== Slc12a9, Solute carrier family 12 member 9 in Rattus norvegicus ==

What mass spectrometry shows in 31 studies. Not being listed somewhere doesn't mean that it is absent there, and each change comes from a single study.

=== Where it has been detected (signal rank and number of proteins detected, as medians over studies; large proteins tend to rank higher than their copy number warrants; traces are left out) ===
  oligodendrocyte precursor cells | no. 550 of 3400 (1 study)
  INS-1E cells | no. 2300 of 10000 (1 study)
  cortical neurons | no. 1700 of 4700 (1 study)
  cultured neuronal cells | no. 2200 of 6300 (1 study)
  Sertoli cells | no. 2100 of 4400 (1 study)
  INS-1 cells | no. 2300 of 5000 (1 study)
  INS-1 832/13 cells | no. 1900 of 3200 (1 study)
  kidney | no. 2800 of 6200 (4 studies, 1900 to 3900)
  NR8383 cells | no. 2800 of 6000 (1 study)
  lung | no. 3300 of 7600 (2 studies, 3000 to 3600)
  brain | no. 2300 of 3300 (3 studies, 1700 to 3100)
  prostate | no. 2600 of 3900 (1 study)
  neurointermediate lobe of pituitary | no. 3600 of 7400 (2 studies, 3100 to 4100)
  hippocampus | no. 3200 of 5600 (3 studies, 2800 to 3300)
  trigeminal ganglion | no. 3000 of 4800 (1 study)
  bone marrow mesenchymal stromal cells | no. 3900 of 7300 (1 study)
  cerebellar white matter | no. 3400 of 4900 (1 study)
  cerebellum molecular layer | no. 3500 of 5100 (1 study)
  testis | no. 3800 of 5600 (1 study)
  spinal cord | no. 4100 of 6200 (3 studies, 2700 to 4500)
  frontal cortex | no. 4600 of 6700 (1 study)

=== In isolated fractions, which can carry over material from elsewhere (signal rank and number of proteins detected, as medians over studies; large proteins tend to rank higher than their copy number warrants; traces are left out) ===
  INS-1E cells, nucleus | no. 1200 of 9300 (1 study)
  INS-1E cells, membranes | no. 1300 of 9300 (1 study)

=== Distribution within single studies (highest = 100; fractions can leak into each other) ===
  fractions of INS-1E cells: nucleus 100, membranes 58, whole 32, cytoplasm 6

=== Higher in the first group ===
  angiotumoroid (tumor cells plus microvascular fragments) vs tumor cell spheroid [angiotumoroids of primary rat breast tumor cells co-cultured with adipose-derived microvascular fragments in low-attachment culture vs spheroids of primary rat breast tumor cells grown in low-attachment culture]: 1.6-fold (n=4)
  hypoxia-ischemia with placebo vs sham surgery [right brain hemisphere of postnatal day 7 Wistar rat pups]: 1.7-fold (n=12)
  NHE6 knockout vs wild type [hippocampus of 8.5-month-old male rats]: 1.3-fold (n=7)
  Tbx18 transduction vs GFP transduction [neonatal rat ventricular myocytes in culture]: 1.3-fold (n=5)

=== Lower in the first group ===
  3 days of differentiation vs undifferentiated myoblasts [membrane-enriched fraction of rat L6 myoblast cell line differentiated into myotubes]: 1.3-fold (n=3)
  7-day myotubes vs undifferentiated myoblasts [membrane-enriched fraction of rat L6 myoblast cell line differentiated into myotubes]: 1.7-fold (n=3)

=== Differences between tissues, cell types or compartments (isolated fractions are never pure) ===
  cytoplasm vs total lysate [Rattus norvegicus INS-1E cells]: 7.8-fold lower (n=3)
  nucleus vs total lysate [Rattus norvegicus INS-1E cells]: 2.8-fold higher (n=3)